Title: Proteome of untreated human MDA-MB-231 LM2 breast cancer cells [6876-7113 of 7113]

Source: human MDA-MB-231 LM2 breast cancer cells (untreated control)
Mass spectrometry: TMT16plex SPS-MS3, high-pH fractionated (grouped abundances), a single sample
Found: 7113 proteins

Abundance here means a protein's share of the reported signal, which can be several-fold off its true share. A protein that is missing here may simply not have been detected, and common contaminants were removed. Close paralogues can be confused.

SHPK, Uncharacterized protein [A0A0B4J2A0] | 4.5 ppm
ING1, Inhibitor of growth protein 1 [Q9UK53] | 4.5 ppm
CRCP, DNA-directed RNA polymerase III subunit RPC9 [O75575] | 4.4 ppm
C22orf25, cDNA, FLJ78919, highly similar to Ser/Thr-rich protein T10 in DGCR region [B7Z9Q5] | 4.4 ppm
GTPBP3, 5-taurinomethyluridine-[tRNA] synthase subunit GTPB3, mitochondrial [Q969Y2] | 4.4 ppm
ARMCX2, cDNA FLJ76303, highly similar to Homo sapiens armadillo repeat containing, X-linked 2 (ARMCX2), mRNA [A8K5M7] | 4.4 ppm
BCL2L12, Bcl-2-like protein 12 [Q9HB09] | 4.4 ppm
HLA-DMA, HLA class II histocompatibility antigen, DM alpha chain [P28067] | 4.4 ppm
SLX4, Structure-specific endonuclease subunit SLX4 [Q8IY92] | 4.4 ppm
CDK19, Cyclin-dependent kinase 19 [Q9BWU1] | 4.4 ppm
ZRSR2, U2 small nuclear ribonucleoprotein auxiliary factor 35 kDa subunit-related protein 2 [Q15696] | 4.3 ppm
CUEDC1, CUE domain-containing protein 1 [Q9NWM3] | 4.3 ppm
GALK2, N-acetylgalactosamine kinase [Q01415] | 4.3 ppm
TARS3, Threonine--tRNA ligase 2, cytoplasmic [A2RTX5] | 4.3 ppm
RCHY1, PIRH2F [G3FDP5] | 4.3 ppm
FKBPL [A0A1U9X7P5] | 4.3 ppm
ZCCHC9, Zinc finger, CCHC domain containing 9, isoform CRA_a [A0A024RAL5] | 4.3 ppm
KANK1, KANK1 protein [Q8WUM7] | 4.3 ppm
ZNF768, Zinc finger protein 768 [H3BS42] | 4.3 ppm
A0A3B3ITR4, Krev interaction trapped protein 1 | 4.3 ppm
QPCTL, Glutaminyl-peptide cyclotransferase-like protein [Q9NXS2] | 4.3 ppm
TMEM67, cDNA FLJ60309, highly similar to Meckelin [B4DMX5] | 4.3 ppm
ZNF385A, Zinc finger protein 385A [Q96PM9] | 4.3 ppm
KLHL25, Kelch-like protein 25 [Q9H0H3] | 4.3 ppm
C10orf54, C10orf54 protein [Q2TA85] | 4.3 ppm
LRRC45, Leucine-rich repeat-containing protein 45 [Q96CN5] | 4.3 ppm
SLC9A1, Sodium/hydrogen exchanger [B2RAH2] | 4.2 ppm
HLA-DRB1, HLA class II histocompatibility antigen, DRB1 beta chain [P01911] | 4.2 ppm
EPB41L4B, Band 4.1-like protein 4B [Q9H329] | 4.2 ppm
NFIX, Nuclear factor 1 [C9JWJ8] | 4.2 ppm
IFT57, Intraflagellar transport protein 57 homolog [Q9NWB7] | 4.2 ppm
KDM2B, cDNA FLJ55590, highly similar to JmjC domain-containing histone demethylation protein 1B [B4DSN4] | 4.2 ppm
TMUB2, Transmembrane and ubiquitin-like domain-containing protein 2 [Q71RG4] | 4.2 ppm
LNX2, Ligand of Numb protein X 2 [Q8N448] | 4.2 ppm
DSC2, cDNA FLJ55716, highly similar to Desmocollin-2 [B4DLJ5] | 4.2 ppm
SDK1, Protein sidekick-1 [A0A087WTQ6] | 4.1 ppm
IFT88, Intraflagellar transport 88 homolog (Chlamydomonas), isoform CRA_d [A0A024RDN1] | 4.1 ppm
MICA, MICA protein [Q0EFB3] | 4.1 ppm
RPL12P1, CICK0721Q.2 (60S Ribosomal Protein L12 LIKE protein) [Q76P68] | 4.1 ppm
WDR4, tRNA (guanine-N(7)-)-methyltransferase non-catalytic subunit WDR4 [P57081] | 4.1 ppm
M0QZ92, SEC7 domain-containing protein | 4.1 ppm
CLU, Clusterin [P10909] | 4 ppm
ASB7, Ankyrin repeat and SOCS box protein 7 [Q9H672] | 4 ppm
MIGA1, Mitoguardin 1 [A0A2R8YGK2] | 4 ppm
RHOT1, Mitochondrial Rho GTPase 1 [Q8IXI2] | 4 ppm
TYW5, tRNA wybutosine-synthesizing protein 5 [A2RUC4] | 4 ppm
SLC25A32, Mitochondrial folate transporter/carrier [E5RGT9] | 4 ppm
FBXW9, cDNA FLJ52949, highly similar to F-box/WD repeat protein 9 [B4DZ46] | 4 ppm
FAM89B, Leucine repeat adapter protein 25 [Q8N5H3] | 4 ppm
IFT140, cDNA FLJ55354, highly similar to Intraflagellar transport 140 homolog [B4DR58] | 4 ppm
GFM2, Ribosome-releasing factor 2, mitochondrial [A0A024RAJ7] | 4 ppm
TXN2, Thioredoxin, mitochondrial [Q99757] | 3.9 ppm
BMPR2, Bone morphogenetic protein receptor type-2 [Q13873] | 3.9 ppm
FDXR, NADPH:adrenodoxin oxidoreductase, mitochondrial [A0A0A0MT64] | 3.9 ppm
ATP13A2, Polyamine-transporting ATPase 13A2 [Q9NQ11] | 3.9 ppm
FAM126A, Family with sequence similarity 126 member A isoform 3 [A0A0S2Z6M9] | 3.9 ppm
HMG20B, cDNA FLJ75952, highly similar to Homo sapiens high-mobility group 20B, mRNA [A8K0D5] | 3.9 ppm
DCBLD1, Discoidin, CUB and LCCL domain-containing protein 1 [Q8N8Z6] | 3.9 ppm
ARRDC1, Arrestin domain-containing protein 1 [Q5T371] | 3.9 ppm
SPRED1, Sprouty-related, EVH1 domain-containing protein 1 [Q7Z699] | 3.9 ppm
SRGN, Proteoglycan 1, secretory granule, isoform CRA_a [A0A024QZL1] | 3.9 ppm
IFITM2, IFITM2 protein [Q6IBB0] | 3.9 ppm
ZCCHC3, Zinc finger CCHC domain-containing protein 3 [Q9NUD5] | 3.9 ppm
HDAC7, Histone deacetylase 7 [Q8WUI4] | 3.9 ppm
MSRB3, Peptide-methionine (R)-S-oxide reductase [H0YFW5] | 3.8 ppm
PPP1R3G, Protein phosphatase 1 regulatory subunit 3G [B7ZBB8] | 3.8 ppm
RFX3, Transcription factor RFX3 [P48380] | 3.8 ppm
PCYOX1L, Prenylcysteine oxidase-like [E7EVZ5] | 3.8 ppm
REST, RE1-silencing transcription factor [Q13127] | 3.8 ppm
RIPK4, Receptor-interacting serine-threonine kinase 4 [Q2TB16] | 3.8 ppm
TSC22D4, TSC22 domain family protein 4 [Q9Y3Q8] | 3.8 ppm
ARHGAP39, Rho GTPase-activating protein 39 [Q9C0H5] | 3.8 ppm
TRDMT1, cDNA FLJ50466, highly similar to DNA (cytosine-5)-methyltransferase-like protein 2 [B7Z1Y7] | 3.8 ppm
RGS12, Regulator of G-protein signaling 12 [O14924] | 3.7 ppm
CNST, Consortin [Q6PJW8] | 3.7 ppm
IRAK2, Interleukin-1 receptor-associated kinase-like 2 [O43187] | 3.7 ppm
TMEM185A, Transmembrane protein 185A [H0YAP3] | 3.7 ppm
UCK1, Uridine-cytidine kinase 1 [Q9HA47] | 3.7 ppm
PNMA1, PNMA1 protein [Q6IAP2] | 3.7 ppm
DOPEY1, Dopey family member 1, isoform CRA_a [H0UI11] | 3.6 ppm
RASSF8, Ras association domain-containing protein 8 [Q8NHQ8] | 3.6 ppm
KLHDC2, Kelch domain-containing protein 2 [G3V3U8] | 3.6 ppm
A0A346JFI8, KMT2A-USP10 fusion protein | 3.6 ppm
CCDC138, Coiled-coil domain-containing protein 138 [Q96M89] | 3.6 ppm
ZNF589, Zinc finger protein 589 [B4DQF9] | 3.6 ppm
RNF145, RING finger protein 145 [Q96MT1] | 3.6 ppm
SHISA2, Protein shisa-2 homolog [Q6UWI4] | 3.6 ppm
P3H3, Prolyl 3-hydroxylase 3 [Q8IVL6] | 3.5 ppm
ADAT3, Probable inactive tRNA-specific adenosine deaminase-like protein 3 [Q96EY9] | 3.5 ppm
O15302, CaM kinase II isoform | 3.5 ppm
TRIQK, Triple QxxK/R motif-containing protein [Q629K1] | 3.5 ppm
PIAS2, PIAS2 protein [Q2TA77] | 3.5 ppm
LSM10, U7 snRNA-associated Sm-like protein LSm10 [Q969L4] | 3.5 ppm
ERO1B, ERO1-like protein beta [Q86YB8] | 3.5 ppm
TRABD, TraB domain-containing protein [J3KPT4] | 3.5 ppm
TMEM175, Endosomal/lysosomal proton channel TMEM175 [Q9BSA9] | 3.5 ppm
PAGR1, PAXIP1-associated glutamate-rich protein 1 [Q9BTK6] | 3.4 ppm
GLUL, Glutamine synthetase [A0A2R8YDT1] | 3.4 ppm
TBXAS1, cDNA FLJ58823, highly similar to Thromboxane-A synthase [B4E0M5] | 3.4 ppm
RBM4B, RNA-binding protein 4B [Q9BQ04] | 3.4 ppm
FURIN, Furin (Paired basic amino acid cleaving enzyme), isoform CRA_a [A0A024RC70] | 3.4 ppm
ABHD4, (Lyso)-N-acylphosphatidylethanolamine lipase [Q8TB40] | 3.4 ppm
ARHGEF26, ARHGEF26 [A0A2X0U4M4] | 3.4 ppm
A0A384MR25, Epididymis secretory sperm binding protein | 3.4 ppm
SUOX, Sulfite oxidase, mitochondrial [P51687] | 3.4 ppm
CHTF8, Alternative protein CHTF8 [L0R4W3] | 3.4 ppm
SLC44A2, Choline transporter-like protein 2 isoform 2 [A0A024R798] | 3.4 ppm
DDHD2, Triacylglycerol hydrolase DDHD2 [O94830] | 3.3 ppm
COX6A1, Cytochrome c oxidase subunit 6A, mitochondrial [Q9UEG9] | 3.3 ppm
FGF1, Fibroblast growth factor 1 [P05230] | 3.3 ppm
GEMIN7, Gem-associated protein 7 [Q9H840] | 3.3 ppm
TSPYL1, Testis-specific Y-encoded-like protein 1 [Q9H0U9] | 3.3 ppm
VAMP3, Vesicle-associated membrane protein 3 [Q15836] | 3.3 ppm
CDK5RAP1, cDNA FLJ53994, highly similar to CDK5 regulatory subunit-associated protein 1 [B4DI01] | 3.3 ppm
NDUFAF3, NADH dehydrogenase [ubiquinone] 1 alpha subcomplex assembly factor 3 [Q9BU61] | 3.3 ppm
FBXL15, F-box/LRR-repeat protein 15 [X6RHD7] | 3.3 ppm
CAPN15, Calpain-15 [O75808] | 3.3 ppm
AMD1, S-adenosylmethionine decarboxylase proenzyme [Q5VXN5] | 3.3 ppm
DUSP23, Dual specificity protein phosphatase 23 [Q9BVJ7] | 3.3 ppm
SIKE1, Suppressor of IKBKE 1 [Q9BRV8] | 3.3 ppm
BCKDHB, cDNA, FLJ79444, highly similar to 2-oxoisovalerate dehydrogenase subunit beta, mitochondrial [B7ZB80] | 3.3 ppm
BCL9, B-cell CLL/lymphoma 9, isoform CRA_a [A0A024QYY4] | 3.2 ppm
FAM84B, cDNA FLJ76064 [A8K9V9] | 3.2 ppm
MAPK12, Mitogen-activated protein kinase [Q6N076] | 3.2 ppm
UTP11, Probable U3 small nucleolar RNA-associated protein 11 [Q9Y3A2] | 3.2 ppm
PRR3, cDNA, FLJ95224, Homo sapiens proline rich 3 (PRR3), mRNA [A6NDA2] | 3.2 ppm
C16orf13, Methyltransferase-like 26 [A0A087WYU2] | 3.2 ppm
TRAK1, Trafficking kinesin-binding protein 1 [C9JC32] | 3.2 ppm
SUPT7L, STAGA complex 65 subunit gamma [O94864] | 3.1 ppm
HSCB, Iron-sulfur cluster co-chaperone protein HscB [Q8IWL3] | 3.1 ppm
ANK3, Ankyrin-3 [Q12955] | 3.1 ppm
ANKRD1, Ankyrin repeat domain 1 (Cardiac muscle) [A0A384NYH5] | 3.1 ppm
PI4K2B, Phosphatidylinositol 4-kinase type 2-beta [Q8TCG2] | 3.1 ppm
ATAD3B, ATPase family AAA domain-containing protein 3B [Q5T9A4] | 3.1 ppm
AGPAT2, 1-acyl-sn-glycerol-3-phosphate acyltransferase [Q8WUW2] | 3.1 ppm
MREG, Melanoregulin [C9JYV9] | 3 ppm
ELK1, ELK1 protein [Q6FG56] | 3 ppm
MOB3C, MOB kinase activator 3C [Q70IA8] | 3 ppm
WDR76, WD repeat-containing protein 76 [Q9H967] | 3 ppm
EDEM1, ER degradation-enhancing alpha-mannosidase-like protein 1 [Q92611] | 3 ppm
MED21, Mediator of RNA polymerase II transcription subunit 21 [F5H872] | 2.9 ppm
PLCG2, 1-phosphatidylinositol 4,5-bisphosphate phosphodiesterase gamma-2 [P16885] | 2.9 ppm
NAV3, Neuron navigator 3 [A0A2R8YFX5] | 2.9 ppm
E7EVH7, Kinesin light chain | 2.9 ppm
TMBIM1, Protein lifeguard 3 [Q969X1] | 2.8 ppm
SEC61A2, Protein transport protein Sec61 subunit alpha isoform 2 [Q8TC24] | 2.8 ppm
NADSYN1, Glutamine-dependent NAD(+) synthetase [Q6IA69] | 2.8 ppm
SQLE, cDNA FLJ51554, highly similar to Squalene monooxygenase [B4DX34] | 2.8 ppm
KATNIP, Katanin-interacting protein [O60303] | 2.8 ppm
ATP23, Mitochondrial inner membrane protease ATP23 homolog [Q9Y6H3] | 2.7 ppm
E2F4, Transcription factor E2F4 [Q16254] | 2.7 ppm
ID1, DNA-binding protein inhibitor ID-1 [P41134] | 2.7 ppm
SLC25A46, Mitochondrial outer membrane protein SLC25A46 [Q96AG3] | 2.7 ppm
SFXN2, Sideroflexin-2 [Q96NB2] | 2.7 ppm
SDCCAG8, Serologically defined colon cancer antigen 8 [Q86SQ7] | 2.7 ppm
hCG_1744452, HCG1744452, isoform CRA_a [A0A024RBS8] | 2.7 ppm
TNIK, TRAF2 and NCK-interacting protein kinase [Q9UKE5] | 2.6 ppm
ACTN2, Alpha-actinin-2 [P35609] | 2.6 ppm
PCDHGC3, Protocadherin gamma-C3 [Q9UN70] | 2.6 ppm
FOXJ2, Forkhead box protein J2 [Q9P0K8] | 2.6 ppm
ARHGAP11A, Rho GTPase-activating protein 11A [Q6P4F7] | 2.6 ppm
LMBR1, Limb region 1 protein homolog [Q8WVP7] | 2.5 ppm
AMACR, cDNA FLJ12703 fis, clone NT2RP1000834, highly similar to Alpha-methylacyl-CoA racemase [B3KMU8] | 2.5 ppm
ATHL1, ATH1, acid trehalase-like 1 (Yeast), isoform CRA_a [A0A024R1Z9] | 2.5 ppm
SUCO, SUN domain-containing ossification factor [Q9UBS9] | 2.5 ppm
JMJD7, cDNA FLJ20807 fis, clone ADSE01784 [Q9NWJ5] | 2.5 ppm
MYO5B, Unconventional myosin-Vb [Q9ULV0] | 2.5 ppm
METTL25, Probable methyltransferase-like protein 25 [Q8N6Q8] | 2.4 ppm
COX5A, Cytochrome c oxidase subunit 5A, mitochondrial [P20674] | 2.4 ppm
UBE2L5, Ubiquitin-conjugating enzyme E2 L5 [A0A1B0GUS4] | 2.4 ppm
DPY19L3, Probable C-mannosyltransferase DPY19L3 [K7ELH8] | 2.4 ppm
F8A1, 40-kDa huntingtin-associated protein [P23610] | 2.4 ppm
TSKU, Leucine rich repeat containing 54, isoform CRA_a [A0A024R5J8] | 2.4 ppm
UVSSA, UV-stimulated scaffold protein A [Q2YD98] | 2.4 ppm
RILP, Rab-interacting lysosomal protein [Q96NA2] | 2.4 ppm
FGD6, FYVE, RhoGEF and PH domain-containing protein 6 [Q6ZV73] | 2.3 ppm
FBXW8, F-box/WD repeat-containing protein 8 [Q8N3Y1] | 2.3 ppm
ORC1, Origin recognition complex subunit 1 [B7Z8H0] | 2.3 ppm
STARD4, StAR-related lipid transfer protein 4 [Q96DR4] | 2.3 ppm
USP35, Ubiquitin carboxyl-terminal hydrolase 35 [Q9P2H5] | 2.3 ppm
TMEM87B, Transmembrane protein 87B [Q96K49] | 2.3 ppm
A0A384NPY9, Epididymis secretory sperm binding protein | 2.3 ppm
CORO1A, Coronin [A0A024R611] | 2.2 ppm
FAM89A, Protein FAM89A [Q96GI7] | 2.2 ppm
CSNK1A1, Casein kinase I isoform alpha [P48729] | 2.2 ppm
COQ9, Ubiquinone biosynthesis protein COQ9, mitochondrial [H3BNT2] | 2.2 ppm
HEXD, Hexosaminidase D [Q8WVB3] | 2.2 ppm
NDUFAF8, NADH dehydrogenase [ubiquinone] 1 alpha subcomplex assembly factor 8 [A1L188] | 2.2 ppm
GEM, GTP-binding protein GEM [P55040] | 2.2 ppm
GRIP1, Glutamate receptor-interacting protein 1 [F5H4Q7] | 2.1 ppm
ATXN7L3, Ataxin-7-like protein 3 [Q14CW9] | 2.1 ppm
MTHFD2 [B2R7W0] | 2.1 ppm
AVEN, Cell death regulator Aven [Q9NQS1] | 2.1 ppm
PRMT2, Protein arginine N-methyltransferase 2 [H7C2H9] | 2.1 ppm
TTC14, Tetratricopeptide repeat protein 14 [Q96N46] | 2.1 ppm
TMEM237, Transmembrane protein 237 [Q96Q45] | 2.1 ppm
LMNA, Prelamin-A/C [P02545] | 2.1 ppm
CEP290, Centrosomal protein of 290 kDa [J3KNF5] | 2 ppm
MYO5C, Unconventional myosin-Vc [Q9NQX4] | 2 ppm
LPAR1, LPAR1 protein [Q6GPG7] | 2 ppm
AARS2, Alanine--tRNA ligase, mitochondrial [Q5JTZ9] | 2 ppm
FUNDC2, FUN14 domain-containing protein 2 [Q9BWH2] | 2 ppm
HECA, Headcase protein homolog [Q9UBI9] | 2 ppm
CNNM4, Metal transporter CNNM4 [Q6P4Q7] | 2 ppm
IER5L, Immediate early response gene 5-like protein [Q5T953] | 1.9 ppm
ZBTB21, Zinc finger and BTB domain-containing protein 21 [Q9ULJ3] | 1.9 ppm
GPN2, GPN-loop GTPase 2 [Q9H9Y4] | 1.9 ppm
RNF138, Testicular tissue protein Li 165 [A0A140VJT9] | 1.9 ppm
CCDC90B, Coiled-coil domain-containing protein 90B, mitochondrial [H0YF06] | 1.9 ppm
DGKD, Diacylglycerol kinase delta [H7BZR7] | 1.9 ppm
TUBB1, Tubulin beta-1 chain [Q9H4B7] | 1.8 ppm
BBS7, BBSome complex member BBS7 [Q8IWZ6] | 1.8 ppm
PPP1R16A, Protein phosphatase 1 regulatory subunit 16A [Q96I34] | 1.8 ppm
NLRP2, NACHT, LRR and PYD domains-containing protein 2 [A0A0G2JNC8] | 1.8 ppm
SH3BP5, SH3-domain binding protein 5 (BTK-associated), isoform CRA_b [A0A024R2G6] | 1.8 ppm
EMR2, Adhesion G protein-coupled receptor E2 [B4DWB8] | 1.8 ppm
C9orf72, Guanine nucleotide exchange C9orf72 [A0A2R8Y5K2] | 1.8 ppm
P2RX4, P2X purinoceptor [B7Z6W8] | 1.8 ppm
MPV17, MpV17 transgene, murine homolog, glomerulosclerosis, isoform CRA_d [G5E9F5] | 1.7 ppm
PHKA2, Phosphorylase b kinase regulatory subunit alpha, liver isoform [P46019] | 1.7 ppm
IRF2, Interferon regulatory factor 2 [P14316] | 1.7 ppm
BICC1, FGFR2-BICC1 fusion kinase protein [V5YQU3] | 1.7 ppm
ZDHHC2, cDNA FLJ10746 fis, clone NT2RP3001679, highly similar to Palmitoyltransferase ZDHHC2 [B3KMD6] | 1.6 ppm
PNPLA8, Calcium-independent phospholipase A2-gamma [A0A0C4DG51] | 1.6 ppm
ULK4, Serine/threonine-protein kinase ULK4 [Q96C45] | 1.6 ppm
DOLK, Dolichol kinase isoform 1 [A0A0S2Z597] | 1.6 ppm
ACTG2, cDNA FLJ42347 fis, clone UTERU2003399, highly similar to Actin, gamma-enteric smooth muscle [B3KW67] | 1.6 ppm
ARHGEF5, Uncharacterized protein DKFZp686N1969 [Q68E09] | 1.6 ppm
SETD5, Histone-lysine N-methyltransferase SETD5 [Q9C0A6] | 1.5 ppm
YRDC, Threonylcarbamoyl-AMP synthase [Q86U90] | 1.5 ppm
KLHL15, Epididymis secretory protein Li 305 [V9HWF1] | 1.5 ppm
ENDOG, Mitochondrial endonuclease G [E5KNL5] | 1.5 ppm
MRPL47, Large ribosomal subunit protein uL29m [Q9HD33] | 1.5 ppm
B3GALNT2, UDP-GalNAc:beta-1,3-N-acetylgalactosaminyltransferase 2 [Q8NCR0] | 1.5 ppm
FBXW5, F-box/WD repeat-containing protein 5 [Q969U6] | 1.5 ppm
POLH, cDNA FLJ52108, highly similar to DNA polymerase eta [B4DG64] | 1.5 ppm
CTDNEP1, CTD nuclear envelope phosphatase 1 [O95476] | 1.3 ppm
TAB1, TGF-beta-activated kinase 1 and MAP3K7-binding protein 1 [Q15750] | 1.2 ppm